**Putative 1-phosphatidylinositol 3-phosphate 5-kinase (fab1) in Drosophila melanogaster**

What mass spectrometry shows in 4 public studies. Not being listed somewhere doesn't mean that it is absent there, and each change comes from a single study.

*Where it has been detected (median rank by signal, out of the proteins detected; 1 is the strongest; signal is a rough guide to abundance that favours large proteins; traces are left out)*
S2R+ cells [no. 2600 of 4200 (1 study)]
prepupa [no. 4500 of 6900 (1 study)]

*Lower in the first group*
P. entomophila infection (16 h) vs uninfected, in dissected guts of adult female Drosophila melanogaster: 1.6x (n=5)

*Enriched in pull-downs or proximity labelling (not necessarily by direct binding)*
active TurboID-Rab2 Q65L vs inactive TurboID-Rab2 S20N, in streptavidin pull-downs of biotinylated proteins from flies with pan-neuronal expression of TurboID-Rab2: 5.8x (n=4)